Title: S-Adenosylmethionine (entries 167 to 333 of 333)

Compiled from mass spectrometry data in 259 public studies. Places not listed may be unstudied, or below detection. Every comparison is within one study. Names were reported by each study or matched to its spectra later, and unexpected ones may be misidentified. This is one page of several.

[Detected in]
* 4T1 cells (Mus musculus) | 1 study
* hematopoietic stem and progenitor cells (Mus musculus) | 1 study
* tumor-infiltrating neutrophils (Mus musculus) | 1 study
* AML12 cells (Mus musculus) | 1 study
* cecum (Mus musculus with microbial community) | 1 study
* intestinal epithelial cells (Mus musculus) | 1 study
* Fh1fl/fl cells (Mus musculus) | 1 study
* Fh1-/- cells (Mus musculus) | 1 study
* kidney epithelial cells (Mus musculus) | 1 study
* mesenchymal stem cells (Mus musculus) | 1 study
* spleen B cells (Mus musculus) | 1 study
* hypothalamus neurons (Mus musculus) | 1 study
* tumor-associated myeloid cells (Mus musculus) | 1 study
* cecal contents (Mus musculus with Eggerthella lenta) | 1 study
* large intestine contents (Mus musculus) | 1 study
* large intestine contents (Mus musculus with Eggerthella lenta) | 1 study
* small intestine contents (Mus musculus with Eggerthella lenta) | 1 study
* embryonic fibroblasts (Mus musculus) | 1 study
* choroid plexus (Mus musculus) | 1 study
* cultured kidney cells (Mus musculus) | 1 study
* fetal brain (Mus musculus) | 1 study
* fetal liver (Mus musculus) | 1 study
* MEL cells (Mus musculus) | 1 study
* embryonic liver (Mus musculus) | 1 study
* embryonic cerebrospinal fluid (Mus musculus) | 1 study
* colon mucosa (Mus musculus) | 1 study
* extraocular muscle (Mus musculus) | 1 study
* CAR-T cells (Mus musculus) | 1 study
* microglia (Mus musculus) | 1 study
* urine (Mus musculus) | 1 study
* bone marrow-derived macrophages (Mus musculus with Escherichia coli) | 1 study
* extensor digitorum longus muscle (Mus musculus) | 1 study
* soleus muscle (Mus musculus) | 1 study
* lung tumor-derived cell lines (Mus musculus) | 1 study
* MPNST cell lines (Mus musculus) | 1 study
* 3T3-L1 cells (Mus musculus) | 1 study
* astrocytes (Mus musculus) | 1 study
* small cell lung cancer cells (Mus musculus) | 1 study
* cultured cells (Navicula perminuta) | 1 study
* cultured cells (Nitzschia lecointei) | 1 study
* skeletal muscle (Oryctolagus cuniculus) | 1 study
* plant tissue (Passiflora edulis) | 1 study
* cultured cells (Penicillium sp.) | 1 study
* red blood cells (Plasmodium falciparum with Homo sapiens) | 1 study
* cultured cells (Porphyromonas gingivalis) | 1 study
* plant tissue (Portulaca oleracea) | 1 study
* cultured cells (Prochlorococcus marinus) | 1 study
* cultured cells (Prochlorococcus marinus with Prochlorococcus phage P-SSP7) | 1 study
* feces (Rattus norvegicus) | 1 study
* blood plasma (Rattus norvegicus) | 1 study
* cortex (Rattus norvegicus) | 1 study
* hypothalamus (Rattus norvegicus) | 1 study
* gastrocnemius muscle (Rattus norvegicus) | 1 study
* skeletal muscle (vastus lateralis) (Rattus norvegicus) | 1 study
* heart (Rattus norvegicus) | 1 study
* kidney (Rattus norvegicus) | 1 study
* adrenal gland (Rattus norvegicus) | 1 study
* colon (Rattus norvegicus) | 1 study
* spleen (Rattus norvegicus) | 1 study
* ovary (Rattus norvegicus) | 1 study
* lung (Rattus norvegicus) | 1 study
* small intestine (Rattus norvegicus) | 1 study
* brown adipose tissue (Rattus norvegicus) | 1 study
* white adipose tissue (Rattus norvegicus) | 1 study
* vena cava (Rattus norvegicus) | 1 study
* adult female worms (Schistosoma mansoni) | 1 study
* plant tissue (Selaginella moellendorffii) | 1 study
* fruit locular tissue (Solanum lycopersicum) | 1 study
* fruit skin (Solanum lycopersicum) | 1 study
* edible part (Solanum lycopersicum) | 1 study
* edible part (Spinacia oleracea) | 1 study
* plant tissue (Stemona japonica) | 1 study
* mixed tissues (Taxus wallichiana) | 1 study
* cultured cells (Trypanosoma brucei brucei) | 1 study
* seed (Vigna unguiculata) | 1 study
* tadpole (Xenopus tropicalis) | 1 study
* whole tadpole (Xenopus tropicalis) | 1 study
* kernel (Zea mays) | 1 study
* endosperm (Zea mays) | 1 study
* gut (microbial community with Mus musculus) | 1 study
* small intestine contents (microbial community with Mus musculus) | 1 study
* cecal contents (microbial community with Mus musculus) | 1 study
* open ocean surface seawater (microbial community) | 1 study
* small intestine lumen (microbial community with Homo sapiens) | 1 study
* stool (microbial community with Homo sapiens) | 1 study
* coastal seawater (microbial community) | 1 study
* open ocean seawater (microbial community) | 1 study
* seawater (microbial community) | 1 study
* oceanic water column (microbial community) | 1 study
* cultured cells (fungal symbiont) | 1 study

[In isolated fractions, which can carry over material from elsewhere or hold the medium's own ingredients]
* egg, polar extract (Apis mellifera) | 1 study
* cultured cells, culture medium (Eggerthella lenta) | 1 study
* CAR-T cells, culture medium (Homo sapiens) | 1 study
* lymphoblastoid cell lines, culture medium (Homo sapiens) | 1 study
* heart interstitial fluid, interstitial fluid (Mus musculus) | 1 study
* kidney interstitial fluid, interstitial fluid (Mus musculus) | 1 study
* liver interstitial fluid, interstitial fluid (Mus musculus) | 1 study
* lung interstitial fluid, interstitial fluid (Mus musculus) | 1 study
* mesenchymal stem cells, cytosol (Mus musculus) | 1 study
* mesenchymal stem cells, mitochondria (Mus musculus) | 1 study
* surface seawater, particulate matter (microbial community) | 1 study

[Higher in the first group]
* human 143B osteosarcoma cells | antimycin and myxothiazol (24 h) vs ethanol vehicle, in wild-type cells | 2.7x (n=3)
* mouse 3T3-L1 cells | MDI differentiation day 4 vs undifferentiated | 1.7x (n=3)
* human 786-M1A clear cell renal carcinoma metastatic cells cultured in Plasmax with 2.5% FBS vs human HK2 renal proximal tubule epithelial cells cultured in Plasmax with 2.5% FBS | 786-M1A ccRCC cells vs HK2 renal epithelial cells | 2.2x (n=12)
* human 786-M2A clear cell renal carcinoma metastatic cells cultured in Plasmax with 2.5% FBS vs human HK2 renal proximal tubule epithelial cells cultured in Plasmax with 2.5% FBS | 786-M2A ccRCC cells vs HK2 renal epithelial cells | 2.3x (n=12)
* human 786-O clear cell renal carcinoma cells cultured in Plasmax with 2.5% FBS vs human HK2 renal proximal tubule epithelial cells cultured in Plasmax with 2.5% FBS | 786-O ccRCC cells vs HK2 renal epithelial cells | 2x (n=12)
* bone marrow-derived macrophages from C57BL/6J mice | IL-4 (20 ng/ml, 16 h) vs untreated, in wild-type | 3.5x (n=4)
* bone marrow-derived macrophages from mice | killed Citrobacter rodentium (4 h) vs untreated | 6x (n=4)
* cecal contents of C57BL/6J mice | high-fat diet (placebo water) vs chow diet | quantified only in B6 HFD placebo (n=3)
* cecal contents of BALB/c mice colonized with a 14-member synthetic human gut microbiota vs cecal contents of germ-free BALB/c mice | 14SM colonization vs germ-free, both on fiber-free diet | 2.8x (n=4)
* cecal contents of BALB/c mice colonized with a 14-member synthetic human gut microbiota vs cecal contents of germ-free BALB/c mice | 14SM colonization vs germ-free, both on fiber-rich diet | 13x (n=4)
* fresh cerebrospinal fluid of CD-1 mice vs fresh cerebrospinal fluid of adult CD-1 mice | embryonic (E14.5) CSF vs adult female CSF, both fresh | 1.9x (n=4)
* fresh cerebrospinal fluid of CD-1 mice vs fresh cerebrospinal fluid of adult CD-1 mice | embryonic (E14.5) CSF vs adult male CSF, both fresh | 1.8x (n=4)
* frozen cerebrospinal fluid of CD-1 mice vs frozen cerebrospinal fluid of adult CD-1 mice | embryonic (E14.5) CSF vs adult female CSF, both frozen | 3.3x (n=4)
* frozen cerebrospinal fluid of CD-1 mice vs frozen cerebrospinal fluid of adult CD-1 mice | embryonic (E14.5) CSF vs adult male CSF, both frozen | 2.3x (n=4)
* axenic cultures of the Antarctic sea-ice diatom Nitzschia lecointei | 4 °C vs -1 °C, at salinity 40 | 3x (n=3)
* axenic cultures of the sea-ice diatom Nitzschia lecointei | 4 °C vs -1 °C, both at salinity 32 | 2.4x (n=3)
* axenic cultures of the sea-ice diatom Nitzschia lecointei | 4 °C vs -1 °C, both at salinity 41 | 3.1x (n=3)
* Saccharomyces cerevisiae cells grown in synthetic complete medium | histone H3 H113N mutant vs wild type | 1.7x (n=5)
* Saccharomyces cerevisiae cells grown in synthetic complete medium | GSH1 deletion vs wild type | 9.3x (n=5)
* mouse embryonic fibroblasts | Pten knockout vs wild type | 3x (n=3)
* esophageal mucosa tissue from people with or without esophageal squamous cell carcinoma | early stage ESCC tumour vs normal tissue | 2.9x (n=16)
* feces of germ-free C57BL/6 mice | Clostridia consortium colonization vs germ-free | 6.7x (n=4)
* feces of infants and young children | age 2 months vs birth | 9.2x (n=40)
* feces of infants and young children | age 6 months vs birth | 5.4x (n=40)
* gastrocnemius muscle of 4-month-old male C57BL/6J mice | 48 h fasting vs control | 2.1x (n=4)
* HY19636 mouse pancreatic ductal adenocarcinoma cells | DON vs untreated | 1.7x (n=3)
* human K562 cells cultured in RPMI | 100 nM folic acid vs 2,000 nM folic acid (6 days) | 1.6x (n=4)
* whole 7-day-old zebrafish larvae | ndufs2-/- vs wild type | 1.5x (n=3)
* liver of adult male C57BL/6 mice | high-fat diet vs chow diet | 3.1x (n=4)
* liver of adult mice | iron dextran infusion vs saline infusion, without irradiation | 1.6x (n=4)
* liver of adult male C57BL/6 mice | daytime feeding vs night feeding, collected at ZT23 | 6.6x (n=3)
* human MDA-MB-231 breast cancer cells | p38 gamma knockdown vs scrambled control | 1.8x (n=10)
* human NALM6 leukemia cells | BCS plus copper chloride vs BCS alone | 1.7x (n=3)
* seeds of cowpea (Vigna unguiculata) | soaked 5 h vs control (unsoaked) seeds | 14000000x (n=3)
* seeds of cowpea (Vigna unguiculata) | germinated 24 h (30 °C, 6 h light, 110% water) vs soaked 5 h | 3.7x (n=3)
* seeds of cowpea (Vigna unguiculata) | 35 °C vs 25 °C germination, both dark and 80% water | 2.2x (n=3)

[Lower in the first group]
* mouse 3T3-L1 cells | MDI differentiation day 8 vs undifferentiated | 1.6x (n=3)
* human A375 melanoma cells | ranolazine vs no ranolazine in vemurafenib-resistant cells | 3x (n=4)
* plasma of male Yorkshire swine | DCBI injury and hemorrhagic shock vs sham, 120 min after end of shock | 1.6x (n=5)
* in vitro differentiated CD4+ T cells from wild-type C57BL/6 mice | Th17 conditions vs no added cytokines, wild type | 2.1x (n=3)
* activated splenic naive CD8+ T cells from male C57BL/6J mice, cultured with anti-CD3, anti-CD28 and IL-2 for 24 h | G6pd knockout vs G6pd control | 31x (n=3)
* cecal contents of adult C57BL/6 mice | streptomycin treatment vs untreated | 3.7x (n=4)
* cecal contents of 129S1/SvImJ mice | high-fat diet (placebo water) vs chow diet | 3.4x (n=4)
* cecal contents of 129S1/SvImJ mice | metronidazole vs placebo, both on high-fat diet | quantified only in 129J HFD placebo (n=4)
* cecal contents of 129S1/SvImJ mice | vancomycin vs placebo, both on high-fat diet | 1.8x (n=4)
* cecal contents of germ-free BALB/c mice | fiber-rich vs fiber-free diet, both germ-free | 3.4x (n=4)
* bloodstream-form Trypanosoma brucei brucei RBP42Ty1 conditional knockdown cells | RBP42 knockdown (2 days) vs wild type | 3.7x (n=4)
* met6 knockout Saccharomyces cerevisiae CEN.PK cells | 2 h methionine removal vs 0 h (methionine-supplemented) | 2.7x (n=3)
* met6 knockout Saccharomyces cerevisiae CEN.PK cells | 4 h methionine removal vs 0 h (methionine-supplemented) | 5.2x (n=3)
* met6 knockout Saccharomyces cerevisiae CEN.PK cells | 15 h methionine removal vs 0 h (methionine-supplemented) | 15x (n=3)
* SAM1 SAM2 double-knockout Saccharomyces cerevisiae cells (CEN.PK) | 2 h after SAM withdrawal vs 0 h | 2x (n=3)
* SAM1 SAM2 double-knockout Saccharomyces cerevisiae cells (CEN.PK) | 4 h after SAM withdrawal vs 0 h | 4x (n=3)
* SAM1 SAM2 double-knockout Saccharomyces cerevisiae cells (CEN.PK) | 6 h after SAM withdrawal vs 0 h | 4.9x (n=3)
* SAM1 SAM2 double-knockout Saccharomyces cerevisiae cells (CEN.PK) | 15 h after SAM withdrawal vs 0 h | 4.6x (n=3)
* Bacillus subtilis CU1065 cells grown in LB | 0.15 mM MnCl2 vs untreated | 2.6x (n=3)
* non-axenic Prochlorococcus MED4 cultures with associated heterotrophic bacteria | high-dose P-SSP7 infection vs no virus, 24 h | 5.7x (n=3)
* non-axenic Prochlorococcus MED4 cultures with associated heterotrophic bacteria | high-dose P-SSP7 infection vs no virus, 36 h | 8.5x (n=3)
* non-axenic Prochlorococcus MED4 cultures with associated heterotrophic bacteria | high-dose P-SSP7 infection vs no virus, 48 h | 8.7x (n=3)
* human HT1080 fibrosarcoma cells | methionine removal vs methionine present, both cystine-deprived | 10x (n=3)
* human iPSC-derived forebrain excitatory neurons after 4 weeks of maturation | fragile X syndrome vs isogenic control | 1.6x (n=3)
* human K562 cells | 100 nM folic acid for 8 days vs 2,000 nM folic acid | 1.7x (n=3)
* mouse erythroleukemia (MEL) cells | GF109203X vs vehicle, both at 100 nM folic acid | 1.9x (n=4)
* cooked pectoralis profundus muscle of Black Angus cattle | pasture-finished vs grain-finished | 1.6x (n=18)
* whole Caenorhabditis elegans worms | fasting for 4 hours vs fed ad libitum | 2.8x (n=3)

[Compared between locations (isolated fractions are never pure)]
* Mus musculus | lung vs heart | 1.8x higher (n=7)
* brain regions of 92-week-old wild-type C57BL/6N mice | olfactory bulb vs cerebral cortex | 1.5x higher (n=15)